Metabolites identified in raw golden berries (Physalis peruviana)

Raw organic golden berries, the fruit of a nightshade-family plant, were analysed by untargeted liquid chromatography–tandem mass spectrometry as part of a global food metabolomics survey. Compounds were named by matching fragment spectra to reference libraries, which recovers only a small part of the fruit's chemistry.

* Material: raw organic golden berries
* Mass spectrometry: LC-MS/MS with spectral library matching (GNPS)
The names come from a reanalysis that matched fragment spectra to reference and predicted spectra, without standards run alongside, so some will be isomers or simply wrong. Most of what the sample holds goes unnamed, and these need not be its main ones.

* Citric acid
* Feruloylputrescine
* Feruloyltyramine
* N-Feruloyl-3-methoxytyramine
* Tetrahydroharman-3-carboxylic acid

Three of the matches are hydroxycinnamic acid amides: feruloylputrescine, feruloyltyramine and N-feruloyl-3-methoxytyramine. Plants of the nightshade family accumulate these conjugates of ferulic acid with amines.